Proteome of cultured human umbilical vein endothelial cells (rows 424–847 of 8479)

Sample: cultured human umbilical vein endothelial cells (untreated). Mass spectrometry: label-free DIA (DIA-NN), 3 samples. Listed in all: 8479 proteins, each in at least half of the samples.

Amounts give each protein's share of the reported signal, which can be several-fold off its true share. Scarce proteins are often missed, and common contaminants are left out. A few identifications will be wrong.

* RBP1 – Retinol-binding protein 1; 0.036%
* PPA2 – Inorganic pyrophosphatase 2, mitochondrial; 0.036%
* CMPK1 – UMP-CMP kinase; 0.036%
* MYH10 – Myosin-10; 0.036%
* WARS1 – Tryptophan--tRNA ligase, cytoplasmic; 0.036%
* DDX3X/DDX3Y – ATP-dependent RNA helicase DDX3X; 0.036%
* YWHAQ – 14-3-3 protein theta; 0.036%
* APRT – Adenine phosphoribosyltransferase; 0.035%
* FUBP1 – Far upstream element-binding protein 1; 0.035%
* AKR1B1 – Aldo-keto reductase family 1 member B1; 0.035%
* MARCKS – Myristoylated alanine-rich C-kinase substrate; 0.035%
* SERPINB9 – Serpin B9; 0.035%
* H2AC20/H2AC18 – Histone H2A type 2-C; 0.035%
* HTRA1 – Serine protease HTRA1; 0.035%
* SCP2 – Sterol carrier protein 2; 0.035%
* ARPC1B – Actin-related protein 2/3 complex subunit 1B; 0.035%
* CTTN – Src substrate cortactin; 0.035%
* PUF60 – Poly(U)-binding-splicing factor PUF60; 0.034%
* BCAP31 – B-cell receptor-associated protein 31; 0.034%
* DNAJB4 – DnaJ homolog subfamily B member 4; 0.034%
* SNRPGP15/SNRPG – Putative small nuclear ribonucleoprotein G-like protein 15; 0.034%
* NQO1 – NAD(P)H dehydrogenase [quinone] 1; 0.034%
* NME2P1/NME2 – Putative nucleoside diphosphate kinase; 0.034%
* LYPLA2 – Acyl-protein thioesterase 2; 0.034%
* SEPTIN7 – Septin-7; 0.034%
* STRBP – Spermatid perinuclear RNA-binding protein; 0.034%
* PPP2CB/PPP2CA – Serine/threonine-protein phosphatase 2A catalytic subunit beta isoform; 0.034%
* APMAP – Adipocyte plasma membrane-associated protein; 0.034%
* SERPINB6 – Serpin B6; 0.034%
* CSE1L – Exportin-2; 0.034%
* MTPN – Myotrophin; 0.034%
* NME1 – Nucleoside diphosphate kinase A; 0.034%
* SEC31A – Protein transport protein Sec31A; 0.034%
* TMED10 – Transmembrane emp24 domain-containing protein 10; 0.033%
* PPP1CB – Serine/threonine-protein phosphatase PP1-beta catalytic subunit; 0.033%
* TFPI2 – Tissue factor pathway inhibitor 2; 0.033%
* TUFM – Elongation factor Tu, mitochondrial; 0.033%
* EWSR1 – RNA-binding protein EWS; 0.033%
* TBCA – Tubulin-specific chaperone A; 0.033%
* DPYSL3 – Dihydropyrimidinase-related protein 3; 0.033%
* VAPA – Vesicle-associated membrane protein-associated protein A; 0.033%
* EZR – Ezrin; 0.033%
* DBN1 – Drebrin; 0.033%
* COPA – Coatomer subunit alpha; 0.033%
* ELAVL1 – ELAV-like protein 1; 0.033%
* RPS29 – Small ribosomal subunit protein uS14; 0.033%
* HSPA1A/HSPA1B – Heat shock 70 kDa protein 1A; 0.033%
* NEDD8 – Ubiquitin-like protein NEDD8; 0.032%
* EHD4 – EH domain-containing protein 4; 0.032%
* CSTB – Cystatin-B; 0.032%
* HEXB – Beta-hexosaminidase subunit beta; 0.032%
* PFKP – ATP-dependent 6-phosphofructokinase, platelet type; 0.032%
* ATP5F1C – ATP synthase F(1) complex subunit gamma, mitochondrial; 0.032%
* IDH1 – Isocitrate dehydrogenase [NADP] cytoplasmic; 0.032%
* RBBP4/RBBP7 – Histone-binding protein RBBP4; 0.032%
* HNRNPH2 – Heterogeneous nuclear ribonucleoprotein H2; 0.032%
* BAX – Apoptosis regulator BAX; 0.032%
* SF3B1 – Splicing factor 3B subunit 1; 0.032%
* NNMT – Nicotinamide N-methyltransferase; 0.032%
* GSN – Gelsolin; 0.032%
* SEC61B – Protein transport protein Sec61 subunit beta; 0.032%
* HNRNPA0 – Heterogeneous nuclear ribonucleoprotein A0; 0.032%
* TPT1 – Translationally-controlled tumor protein; 0.032%
* PA2G4 – Proliferation-associated protein 2G4; 0.032%
* ATP1A1 – Sodium/potassium-transporting ATPase subunit alpha-1; 0.032%
* CORO1C – Coronin-1C; 0.032%
* HSPA4 – Heat shock 70 kDa protein 4; 0.031%
* CDC42 – Cell division control protein 42 homolog; 0.031%
* PABPC1 – Polyadenylate-binding protein 1; 0.031%
* BGN – Biglycan; 0.031%
* TNPO1 – Transportin-1; 0.031%
* LMNB2 – Lamin-B2; 0.031%
* PEPD – Xaa-Pro dipeptidase; 0.031%
* HNRNPUL2 – Heterogeneous nuclear ribonucleoprotein U-like protein 2; 0.031%
* IQGAP1 – Ras GTPase-activating-like protein IQGAP1; 0.031%
* RPS11 – Small ribosomal subunit protein uS17; 0.031%
* APEX1 – DNA repair nuclease/redox regulator APEX1; 0.031%
* MCM7 – DNA replication licensing factor MCM7; 0.031%
* RPL18A – Large ribosomal subunit protein eL20; 0.031%
* COX5B – Cytochrome c oxidase subunit 5B, mitochondrial; 0.031%
* OLA1 – Obg-like ATPase 1; 0.031%
* EIF3K – Eukaryotic translation initiation factor 3 subunit K; 0.031%
* HNRNPF – Heterogeneous nuclear ribonucleoprotein F; 0.031%
* AP2S1 – AP-2 complex subunit sigma; 0.031%
* ARPC5 – Actin-related protein 2/3 complex subunit 5; 0.03%
* PSMA5 – Proteasome subunit alpha type-5; 0.03%
* SNRPD3 – Small nuclear ribonucleoprotein Sm D3; 0.03%
* RPS23 – Small ribosomal subunit protein uS12; 0.03%
* C1QBP – Complement component 1 Q subcomponent-binding protein, mitochondrial; 0.03%
* RALA – Ras-related protein Ral-A; 0.03%
* NPC2 – NPC intracellular cholesterol transporter 2; 0.03%
* CD93 – Complement component C1q receptor; 0.03%
* DDX5 – Probable ATP-dependent RNA helicase DDX5; 0.03%
* RTCB – RNA-splicing ligase RtcB homolog; 0.03%
* GLRX3 – Glutaredoxin-3; 0.03%
* EPPK1/PLEC – Epiplakin; 0.029%
* TUBB4B/TUBB2A/TUBB2B – Tubulin beta-4B chain; 0.029%
* TXNL1 – Thioredoxin-like protein 1; 0.029%
* GOT2 – Aspartate aminotransferase, mitochondrial; 0.029%
* BOD1L1 – Biorientation of chromosomes in cell division protein 1-like 1; 0.029%
* ALYREF – THO complex subunit 4; 0.029%
* ERP44 – Endoplasmic reticulum resident protein 44; 0.029%
* FDPS – Farnesyl pyrophosphate synthase; 0.029%
* PSMC4 – 26S proteasome regulatory subunit 6B; 0.029%
* COPB1 – Coatomer subunit beta; 0.029%
* PAFAH1B1 – Platelet-activating factor acetylhydrolase IB subunit beta; 0.029%
* CLTCL1/CLTC – Clathrin heavy chain 2; 0.029%
* ETFA – Electron transfer flavoprotein subunit alpha, mitochondrial; 0.028%
* COTL1 – Coactosin-like protein; 0.028%
* HNRNPR – Heterogeneous nuclear ribonucleoprotein R; 0.028%
* SSB – Lupus La protein; 0.028%
* ACE – Angiotensin-converting enzyme; 0.028%
* HK1 – Hexokinase-1; 0.028%
* ENG – Endoglin; 0.028%
* CLTA – Clathrin light chain A; 0.028%
* SPTBN1 – Spectrin beta chain, non-erythrocytic 1; 0.028%
* PSMA6 – Proteasome subunit alpha type-6; 0.028%
* IMPDH2 – Inosine-5'-monophosphate dehydrogenase 2; 0.028%
* G6PD – Glucose-6-phosphate 1-dehydrogenase; 0.028%
* MMRN2 – Multimerin-2; 0.027%
* CLEC14A – C-type lectin domain family 14 member A; 0.027%
* SRM – Spermidine synthase; 0.027%
* HM13 – Signal peptide peptidase; 0.027%
* AK2 – Adenylate kinase 2, mitochondrial; 0.027%
* PSMC2 – 26S proteasome regulatory subunit 7; 0.027%
* ITGB4 – Integrin beta-4; 0.027%
* PGLS – 6-phosphogluconolactonase; 0.027%
* DDX17 – Probable ATP-dependent RNA helicase DDX17; 0.027%
* SEC23A – Protein transport protein Sec23A; 0.027%
* LAP3 – Cytosol aminopeptidase; 0.027%
* SEC61G – Protein transport protein Sec61 subunit gamma; 0.027%
* MARS1 – Methionine--tRNA ligase, cytoplasmic; 0.027%
* YBX1 – Y-box-binding protein 1; 0.027%
* PDCD6IP – Programmed cell death 6-interacting protein; 0.027%
* GDF15 – Growth/differentiation factor 15; 0.027%
* SYNCRIP – Heterogeneous nuclear ribonucleoprotein Q; 0.027%
* HADHA – Trifunctional enzyme subunit alpha, mitochondrial; 0.027%
* PAICS – Bifunctional phosphoribosylaminoimidazole carboxylase/phosphoribosylaminoimidazole succinocarboxamide synthetase; 0.027%
* SRP9 – Signal recognition particle 9 kDa protein; 0.027%
* FASN – Fatty acid synthase; 0.027%
* STT3A – Dolichyl-diphosphooligosaccharide--protein glycosyltransferase subunit STT3A; 0.027%
* ATP5PO – ATP synthase peripheral stalk subunit OSCP, mitochondrial; 0.027%
* TNS1 – Tensin-1; 0.027%
* COX7C – Cytochrome c oxidase subunit 7C, mitochondrial; 0.026%
* TPD52L2 – Tumor protein D54; 0.026%
* EEA1 – Early endosome antigen 1; 0.026%
* HNRNPAB – Heterogeneous nuclear ribonucleoprotein A/B; 0.026%
* PCNA – Proliferating cell nuclear antigen; 0.026%
* TMED9 – Transmembrane emp24 domain-containing protein 9; 0.026%
* DDX39B – Spliceosome RNA helicase DDX39B; 0.026%
* CCN2 – CCN family member 2; 0.026%
* MATR3 – Matrin-3; 0.026%
* MYO1C – Unconventional myosin-Ic; 0.026%
* SPTAN1 – Spectrin alpha chain, non-erythrocytic 1; 0.026%
* LYPLA1 – Acyl-protein thioesterase 1; 0.026%
* EIF3H – Eukaryotic translation initiation factor 3 subunit H; 0.026%
* PSMA3 – Proteasome subunit alpha type-3; 0.026%
* GET3 – ATPase GET3; 0.026%
* RNPS1 – RNA-binding protein with serine-rich domain 1; 0.026%
* CDH5 – Cadherin-5; 0.026%
* HDGF – Hepatoma-derived growth factor; 0.026%
* UGP2 – UTP--glucose-1-phosphate uridylyltransferase; 0.026%
* GATD3 – Glutamine amidotransferase-like class 1 domain-containing protein 3, mitochondrial; 0.026%
* NUCKS1 – Nuclear ubiquitous casein and cyclin-dependent kinase substrate 1; 0.026%
* PSMD2 – 26S proteasome non-ATPase regulatory subunit 2; 0.025%
* EIF4H – Eukaryotic translation initiation factor 4H; 0.025%
* VDAC3 – Non-selective voltage-gated ion channel VDAC3; 0.025%
* DDX1 – ATP-dependent RNA helicase DDX1; 0.025%
* PSMB4 – Proteasome subunit beta type-4; 0.025%
* PPME1 – Protein phosphatase methylesterase 1; 0.025%
* BZW1 – eIF5-mimic protein 2; 0.025%
* CTNNA1 – Catenin alpha-1; 0.025%
* CRIP2 – Cysteine-rich protein 2; 0.025%
* MATN2 – Matrilin-2; 0.025%
* RPS24 – Small ribosomal subunit protein eS24; 0.025%
* NARS1 – Asparagine--tRNA ligase, cytoplasmic; 0.025%
* PSMC3 – 26S proteasome regulatory subunit 6A; 0.025%
* EIF2S2 – Eukaryotic translation initiation factor 2 subunit 2; 0.025%
* PRPF19 – Pre-mRNA-processing factor 19; 0.025%
* DAD1 – Dolichyl-diphosphooligosaccharide--protein glycosyltransferase subunit DAD1; 0.025%
* RCC1 – Regulator of chromosome condensation; 0.025%
* SNX3 – Sorting nexin-3; 0.025%
* ETF1 – Eukaryotic peptide chain release factor subunit 1; 0.025%
* RUVBL1 – RuvB-like 1; 0.025%
* ADSS2 – Adenylosuccinate synthetase isozyme 2; 0.025%
* CCN1 – CCN family member 1; 0.025%
* TOLLIP – Toll-interacting protein; 0.025%
* DCTN2 – Dynactin subunit 2; 0.024%
* RALY – RNA-binding protein Raly; 0.024%
* LSM3 – U6 snRNA-associated Sm-like protein LSm3; 0.024%
* EIF5B – Eukaryotic translation initiation factor 5B; 0.024%
* PDS5A – Sister chromatid cohesion protein PDS5 homolog A; 0.024%
* EIF3C – Eukaryotic translation initiation factor 3 subunit C; 0.024%
* CUTA – Protein CutA; 0.024%
* RAD23B – UV excision repair protein RAD23 homolog B; 0.024%
* SDCBP – Syntenin-1; 0.024%
* ATP5MF – ATP synthase F(0) complex subunit f, mitochondrial; 0.024%
* ATP6V0D1 – V-type proton ATPase subunit d 1; 0.024%
* PSMB6 – Proteasome subunit beta type-6; 0.024%
* AP2M1 – AP-2 complex subunit mu; 0.024%
* SRP14 – Signal recognition particle 14 kDa protein; 0.024%
* CORO1B – Coronin-1B; 0.024%
* SERBP1 – SERPINE1 mRNA-binding protein 1; 0.024%
* GLB1 – Beta-galactosidase; 0.024%
* S100A13 – Protein S100-A13; 0.024%
* ESD – S-formylglutathione hydrolase; 0.024%
* GLUD1 – Glutamate dehydrogenase 1, mitochondrial; 0.024%
* PAFAH1B3 – Platelet-activating factor acetylhydrolase IB subunit alpha1; 0.024%
* NUP93 – Nuclear pore complex protein Nup93; 0.024%
* BLMH – Bleomycin hydrolase; 0.024%
* PSMD8 – 26S proteasome non-ATPase regulatory subunit 8; 0.024%
* RSL1D1 – Ribosomal L1 domain-containing protein 1; 0.024%
* VTA1 – Vacuolar protein sorting-associated protein VTA1 homolog; 0.024%
* IDH2 – Isocitrate dehydrogenase [NADP], mitochondrial; 0.024%
* CTSZ – Cathepsin Z; 0.024%
* EIF3F – Eukaryotic translation initiation factor 3 subunit F; 0.024%
* OTUB1 – Ubiquitin thioesterase OTUB1; 0.023%
* ARL6IP5 – PRA1 family protein 3; 0.023%
* MARCKSL1 – MARCKS-related protein; 0.023%
* BASP1 – Brain acid soluble protein 1; 0.023%
* CTNNA2/CTNNA1 – Catenin alpha-2; 0.023%
* CNN3 – Calponin-3; 0.023%
* RAB5C – Ras-related protein Rab-5C; 0.023%
* U2AF1 – Splicing factor U2AF 35 kDa subunit; 0.023%
* ATP5PD – ATP synthase peripheral stalk subunit d, mitochondrial; 0.023%
* PSMC6 – 26S proteasome regulatory subunit 10B; 0.023%
* ACTR1A – Alpha-centractin; 0.023%
* PDLIM5 – PDZ and LIM domain protein 5; 0.023%
* PAK2 – Serine/threonine-protein kinase PAK 2; 0.023%
* GLOD4 – Glyoxalase domain-containing protein 4; 0.023%
* MAPK1 – Mitogen-activated protein kinase 1; 0.023%
* PRDX4 – Peroxiredoxin-4; 0.023%
* LTA4H – Leukotriene A-4 hydrolase; 0.023%
* COPZ1 – Coatomer subunit zeta-1; 0.023%
* FKBP2 – Peptidyl-prolyl cis-trans isomerase FKBP2; 0.023%
* PON2 – Serum paraoxonase/arylesterase 2; 0.023%
* PARP1 – Poly [ADP-ribose] polymerase 1; 0.023%
* COX6C – Cytochrome c oxidase subunit 6C; 0.023%
* MAGOH/MAGOHB – Protein mago nashi homolog; 0.023%
* ATP6V0C – V-type proton ATPase 16 kDa proteolipid subunit c; 0.023%
* CSRP1 – Cysteine and glycine-rich protein 1; 0.023%
* H1-0 – Histone H1.0; 0.023%
* RTRAF – RNA transcription, translation and transport factor protein; 0.022%
* SNRPD1 – Small nuclear ribonucleoprotein Sm D1; 0.022%
* ICAM1 – Intercellular adhesion molecule 1; 0.022%
* ADRM1 – Proteasomal ubiquitin receptor ADRM1; 0.022%
* SARNP – SAP domain-containing ribonucleoprotein; 0.022%
* EDF1 – Endothelial differentiation-related factor 1; 0.022%
* UROD – Uroporphyrinogen decarboxylase; 0.022%
* IGF2BP3 – Insulin-like growth factor 2 mRNA-binding protein 3; 0.022%
* GNG12 – Guanine nucleotide-binding protein G(I)/G(S)/G(O) subunit gamma-12; 0.022%
* ATP5F1D – ATP synthase F(1) complex subunit delta, mitochondrial; 0.022%
* CIRBP – Cold-inducible RNA-binding protein; 0.022%
* EIF2S3 – Eukaryotic translation initiation factor 2 subunit 3; 0.022%
* COL4A2 – Collagen alpha-2(IV) chain; 0.022%
* MYG1 – MYG1 exonuclease; 0.022%
* SEC11A – Signal peptidase complex catalytic subunit SEC11A; 0.022%
* PPP1CC/PPP1CA/PPP1CB – Serine/threonine-protein phosphatase PP1-gamma catalytic subunit; 0.022%
* HP1BP3 – Heterochromatin protein 1-binding protein 3; 0.022%
* VPS35 – Vacuolar protein sorting-associated protein 35; 0.022%
* FLNC – Filamin-C; 0.022%
* ENTPD1 – Ectonucleoside triphosphate diphosphohydrolase 1; 0.022%
* RUVBL2 – RuvB-like 2; 0.022%
* PSMD13 – 26S proteasome non-ATPase regulatory subunit 13; 0.022%
* NUDT21 – Cleavage and polyadenylation specificity factor subunit 5; 0.022%
* COLGALT1 – Procollagen galactosyltransferase 1; 0.022%
* TXNDC12 – Thioredoxin domain-containing protein 12; 0.022%
* RRBP1 – Ribosome-binding protein 1; 0.022%
* FBLIM1 – Filamin-binding LIM protein 1; 0.022%
* LIMS1 – LIM and senescent cell antigen-like-containing domain protein 1; 0.022%
* PDLIM7 – PDZ and LIM domain protein 7; 0.021%
* RSU1 – Ras suppressor protein 1; 0.021%
* ADAMTS4 – A disintegrin and metalloproteinase with thrombospondin motifs 4; 0.021%
* LSM4 – U6 snRNA-associated Sm-like protein LSm4; 0.021%
* IARS1 – Isoleucine--tRNA ligase, cytoplasmic; 0.021%
* CAND1 – Cullin-associated NEDD8-dissociated protein 1; 0.021%
* VAMP5 – Vesicle-associated membrane protein 5; 0.021%
* HSD17B10 – 3-hydroxyacyl-CoA dehydrogenase type-2; 0.021%
* CHMP3 – Charged multivesicular body protein 3; 0.021%
* DDAH2 – Putative hydrolase DDAH2; 0.021%
* RDX – Radixin; 0.021%
* PLIN3 – Perilipin-3; 0.021%
* TOR1AIP1 – Torsin-1A-interacting protein 1; 0.021%
* RECQL – ATP-dependent DNA helicase Q1; 0.021%
* RAB10 – Ras-related protein Rab-10; 0.021%
* CTNND1 – Catenin delta-1; 0.021%
* U2AF2 – Splicing factor U2AF 65 kDa subunit; 0.021%
* EFHD2 – EF-hand domain-containing protein D2; 0.021%
* EFEMP1 – EGF-containing fibulin-like extracellular matrix protein 1; 0.021%
* PFKL – ATP-dependent 6-phosphofructokinase, liver type; 0.021%
* PLBD2 – Putative phospholipase B-like 2; 0.021%
* EIF4B – Eukaryotic translation initiation factor 4B; 0.021%
* GAA – Lysosomal alpha-glucosidase; 0.021%
* ALDH2 – Aldehyde dehydrogenase, mitochondrial; 0.021%
* PHGDH – D-3-phosphoglycerate dehydrogenase; 0.021%
* GNB2 – Guanine nucleotide-binding protein G(I)/G(S)/G(T) subunit beta-2; 0.021%
* EIF2S1 – Eukaryotic translation initiation factor 2 subunit 1; 0.021%
* SF3B2 – Splicing factor 3B subunit 2; 0.021%
* BCLAF1 – Bcl-2-associated transcription factor 1; 0.021%
* GNB1 – Guanine nucleotide-binding protein G(I)/G(S)/G(T) subunit beta-1; 0.021%
* EIF4A3 – Eukaryotic initiation factor 4A-III; 0.021%
* CDH13 – Cadherin-13; 0.021%
* RCC2 – Protein RCC2; 0.021%
* SNTB2 – Beta-2-syntrophin; 0.02%
* NAGK – N-acetyl-D-glucosamine kinase; 0.02%
* ACP1 – Low molecular weight phosphotyrosine protein phosphatase; 0.02%
* CTNNB1 – Catenin beta-1; 0.02%
* KYAT3 – Kynurenine--oxoglutarate transaminase 3; 0.02%
* SAP18 – Histone deacetylase complex subunit SAP18; 0.02%
* FHL2 – Four and a half LIM domains protein 2; 0.02%
* MYH14 – Myosin-14; 0.02%
* FERMT3 – Fermitin family homolog 3; 0.02%
* NAP1L4 – Nucleosome assembly protein 1-like 4; 0.02%
* PGM2 – Phosphopentomutase; 0.02%
* F11R – Junctional adhesion molecule A; 0.02%
* SKP1 – S-phase kinase-associated protein 1; 0.02%
* IFI16 – Gamma-interferon-inducible protein 16; 0.02%
* S100A16 – Protein S100-A16; 0.02%
* PEA15 – Astrocytic phosphoprotein PEA-15; 0.02%
* CNDP2 – Cytosolic non-specific dipeptidase; 0.02%
* ADH5 – Alcohol dehydrogenase class-3; 0.02%
* RBM4B/RBM4 – RNA-binding protein 4B; 0.02%
* PSMD1 – 26S proteasome non-ATPase regulatory subunit 1; 0.02%
* SHMT2 – Serine hydroxymethyltransferase, mitochondrial; 0.02%
* TIMM13 – Mitochondrial import inner membrane translocase subunit Tim13; 0.02%
* RPN2 – Dolichyl-diphosphooligosaccharide--protein glycosyltransferase subunit 2; 0.02%
* MYOF – Myoferlin; 0.02%
* FBN1 – Fibrillin-1; 0.02%
* AP2B1 – AP-2 complex subunit beta; 0.02%
* ACTR1B/ACTR1A – Beta-centractin; 0.02%
* PLOD1 – Procollagen-lysine,2-oxoglutarate 5-dioxygenase 1; 0.02%
* NIBAN2 – Protein Niban 2; 0.02%
* MOGS – Mannosyl-oligosaccharide glucosidase; 0.02%
* CALD1 – Caldesmon; 0.02%
* CAPN1 – Calpain-1 catalytic subunit; 0.02%
* HLA-A – HLA class I histocompatibility antigen, A alpha chain; 0.02%
* IPO5 – Importin-5; 0.02%
* CCAR2 – Cell cycle and apoptosis regulator protein 2; 0.019%
* UFD1 – Ubiquitin recognition factor in ER-associated degradation protein 1; 0.019%
* CDV3 – Protein CDV3 homolog; 0.019%
* PSMD12 – 26S proteasome non-ATPase regulatory subunit 12; 0.019%
* GLG1 – Golgi apparatus protein 1; 0.019%
* RBM14 – RNA-binding protein 14; 0.019%
* CFL2 – Cofilin-2; 0.019%
* RCN3 – Reticulocalbin-3; 0.019%
* SYPL1 – Synaptophysin-like protein 1; 0.019%
* PGRMC1 – Membrane-associated progesterone receptor component 1; 0.019%
* SMC3 – Structural maintenance of chromosomes protein 3; 0.019%
* USP5 – Ubiquitin carboxyl-terminal hydrolase 5; 0.019%
* SF3B3 – Splicing factor 3B subunit 3; 0.019%
* UQCRFS1 – Cytochrome b-c1 complex subunit Rieske, mitochondrial; 0.019%
* MAT2A – S-adenosylmethionine synthase isoform type-2; 0.019%
* SNRNP200 – U5 small nuclear ribonucleoprotein 200 kDa helicase; 0.019%
* DARS1 – Aspartate--tRNA ligase, cytoplasmic; 0.019%
* AP2A1 – AP-2 complex subunit alpha-1; 0.019%
* EPRS1 – Bifunctional glutamate/proline--tRNA ligase; 0.019%
* API5 – Apoptosis inhibitor 5; 0.019%
* TUBB3 – Tubulin beta-3 chain; 0.019%
* HMGB2 – High mobility group protein B2; 0.019%
* PSMB3 – Proteasome subunit beta type-3; 0.019%
* PSMD6 – 26S proteasome non-ATPase regulatory subunit 6; 0.019%
* NAA15 – N-alpha-acetyltransferase 15, NatA auxiliary subunit; 0.019%
* PSMC5 – 26S proteasome regulatory subunit 8; 0.019%
* CPSF6 – Cleavage and polyadenylation specificity factor subunit 6; 0.019%
* SF3A3 – Splicing factor 3A subunit 3; 0.019%
* GOLGA4 – Golgin subfamily A member 4; 0.019%
* NUCB2 – Nucleobindin-2; 0.019%
* TMOD3 – Tropomodulin-3; 0.019%
* AK1 – Adenylate kinase isoenzyme 1; 0.019%
* ITGA2 – Integrin alpha-2; 0.019%
* TRA2B – Transformer-2 protein homolog beta; 0.019%
* TMA7 – Translation machinery-associated protein 7; 0.019%
* ARPC5L – Actin-related protein 2/3 complex subunit 5-like protein; 0.019%
* PPP1CA – Serine/threonine-protein phosphatase PP1-alpha catalytic subunit; 0.019%
* MTHFD1 – C-1-tetrahydrofolate synthase, cytoplasmic; 0.018%
* UBE2M – NEDD8-conjugating enzyme Ubc12; 0.018%
* DDB1 – DNA damage-binding protein 1; 0.018%
* SUMO1 – Small ubiquitin-related modifier 1; 0.018%
* ELOB – Elongin-B; 0.018%
* DPM1 – Dolichol-phosphate mannosyltransferase subunit 1; 0.018%
* GARS1 – Glycine--tRNA ligase; 0.018%
* UBA2 – SUMO-activating enzyme subunit 2; 0.018%
* CYCS – Cytochrome c; 0.018%
* ATP2A2 – Sarcoplasmic/endoplasmic reticulum calcium ATPase 2; 0.018%
* AIMP1 – Aminoacyl tRNA synthase complex-interacting multifunctional protein 1; 0.018%
* PPP1R14B – Protein phosphatase 1 regulatory subunit 14B; 0.018%
* SH3BGRL – Adapter SH3BGRL; 0.018%
* ARL8B – ADP-ribosylation factor-like protein 8B; 0.018%
* SRRM2 – Serine/arginine repetitive matrix protein 2; 0.018%
* DDX21 – Nucleolar RNA helicase 2; 0.018%
* RPS27L – Ribosomal protein eS27-like; 0.018%
* RAB1B – Ras-related protein Rab-1B; 0.018%
* EIF3E – Eukaryotic translation initiation factor 3 subunit E; 0.018%
* AHNAK2 – Protein AHNAK2; 0.018%
* CNN2 – Calponin-2; 0.018%
* AK3 – GTP:AMP phosphotransferase AK3, mitochondrial; 0.018%
* STOML2 – Stomatin-like protein 2, mitochondrial; 0.018%
* SEC13 – Protein SEC13 homolog; 0.018%
* HMGA2 – High mobility group protein HMGI-C; 0.018%
* NPEPPS – Puromycin-sensitive aminopeptidase; 0.018%
* NOP58 – Nucleolar protein 58; 0.018%
* LRPPRC – Leucine-rich PPR motif-containing protein, mitochondrial; 0.018%
* GSR – Glutathione reductase, mitochondrial; 0.018%
* LARS1 – Leucine--tRNA ligase, cytoplasmic; 0.018%
* HNRNPH3 – Heterogeneous nuclear ribonucleoprotein H3; 0.018%
* MAPK3 – Mitogen-activated protein kinase 3; 0.018%
* DHX15 – ATP-dependent RNA helicase DHX15; 0.018%
* PFDN6 – Prefoldin subunit 6; 0.018%
* SAR1A – Small COPII coat GTPase SAR1A; 0.018%
* DLST – Dihydrolipoyllysine-residue succinyltransferase component of 2-oxoglutarate dehydrogenase complex, mitochondrial; 0.018%
* EIF3A – Eukaryotic translation initiation factor 3 subunit A; 0.018%
* COX7A2 – Cytochrome c oxidase subunit 7A2, mitochondrial; 0.018%
* LAMB1 – Laminin subunit beta-1; 0.018%
* HDLBP – Vigilin; 0.018%
* EIF3D – Eukaryotic translation initiation factor 3 subunit D; 0.018%
* LXN – Latexin; 0.017%
* HEXA – Beta-hexosaminidase subunit alpha; 0.017%
* HMGB3 – High mobility group protein B3; 0.017%
* SRSF9 – Serine/arginine-rich splicing factor 9; 0.017%
* AIMP2 – Aminoacyl tRNA synthase complex-interacting multifunctional protein 2; 0.017%
* LAMC1 – Laminin subunit gamma-1; 0.017%
* H1-10 – Histone H1.10; 0.017%
* KIF5C/KIF5B – Kinesin heavy chain isoform 5C; 0.017%
* ATP5PB – ATP synthase peripheral stalk subunit b, mitochondrial; 0.017%